cetZ1 Tubulin-like protein CetZ1 in Haloferax volcanii

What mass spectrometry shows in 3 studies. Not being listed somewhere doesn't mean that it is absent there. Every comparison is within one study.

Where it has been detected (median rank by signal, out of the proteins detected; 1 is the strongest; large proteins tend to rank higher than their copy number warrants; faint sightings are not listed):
• cultured cells [#140 of 2100 (2 studies, 110 to 180)]

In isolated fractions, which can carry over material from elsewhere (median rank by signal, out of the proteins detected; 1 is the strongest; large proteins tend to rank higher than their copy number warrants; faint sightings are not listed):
• cultured cells, membranes [#300 of 2200 (1 study)]
• cultured cells, soluble fraction [#530 of 2200 (1 study)]